Title: Rwdd1 – RWD domain-containing protein 1, Rattus norvegicus

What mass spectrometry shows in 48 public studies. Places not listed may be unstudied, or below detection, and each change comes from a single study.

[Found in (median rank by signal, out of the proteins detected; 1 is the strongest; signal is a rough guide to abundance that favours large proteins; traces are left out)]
  INS-1 832/13 cells  #790 of 3200 (1 study)
  INS-1E cells  #1200 of 6300 (2 studies, 980 to 1500)
  INS-1 cells  #1300 of 5000 (1 study)
  cultured neuronal cells  #1600 of 6300 (1 study)
  PC12 cells  #1300 of 3600 (3 studies, 770 to 1900)
  NR8383 cells  #1700 of 6000 (1 study)
  trigeminal ganglion  #1800 of 4800 (1 study)
  spinal cord  #2100 of 5500 (4 studies, 1400 to 3600)
  heart primordium  #2400 of 7200 (1 study)
  submandibular gland  #2000 of 4700 (1 study)
  spleen  #1500 of 2600 (1 study)
  cardiomyocytes  #2000 of 4000 (3 studies, 1600 to 2600)
  lateral septum  #1900 of 3800 (1 study)
  RCS cells  #1900 of 3400 (1 study)
  primitive heart tube  #2800 of 7100 (1 study)
  cardiac fibroblasts  #1800 of 2800 (1 study)
  testis  #1900 of 2900 (3 studies, 1600 to 2000)
  brain  #1900 of 2800 (3 studies, 1900 to 2700)
  neurointermediate lobe of pituitary  #3200 of 7400 (2 studies, 2600 to 3700)
  bone marrow mesenchymal stromal cells  #3200 of 7300 (1 study)
  heart left ventricle  #2200 of 3400 (1 study)
  astrocytes  #2300 of 3700 (1 study)
  kidney  #3400 of 7600 (2 studies, 3200 to 3500)
  cortical neurons  #2700 of 4700 (1 study)
  hippocampus  #2900 of 5200 (6 studies, 2000 to 4300)
  heart  #2700 of 4600 (5 studies, 780 to 4100)
  nucleus accumbens  #3200 of 5900 (2 studies, 2500 to 3900)
  cerebellum molecular layer  #3000 of 5100 (1 study)
  liver  #2700 of 4100 (3 studies, 2300 to 4600)
  cerebellar white matter  #3200 of 4900 (1 study)
  right ventricle  #3600 of 5300 (1 study)
  left ventricle  #3700 of 5400 (1 study)
  right atrium  #3900 of 5700 (1 study)
  glomerulus  #4100 of 6200 (1 study)

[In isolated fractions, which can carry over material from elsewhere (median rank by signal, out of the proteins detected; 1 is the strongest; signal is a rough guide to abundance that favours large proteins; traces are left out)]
  cultured neuronal cells, culture medium  #330 of 2900 (1 study)
  INS-1E cells, cytoplasm  #700 of 6800 (1 study)

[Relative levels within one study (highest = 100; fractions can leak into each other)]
  fractions of INS-1E cells: cytoplasm 100, whole 28, membranes 7, nucleus 2

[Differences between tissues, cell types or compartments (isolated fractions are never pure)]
  cytoplasm vs total lysate — Rattus norvegicus INS-1E cells — 2.6× higher (n=3)
  membrane fraction vs total lysate — Rattus norvegicus INS-1E cells — 5.1× lower (n=3)
  nucleus vs total lysate — Rattus norvegicus INS-1E cells — 13× lower (n=3)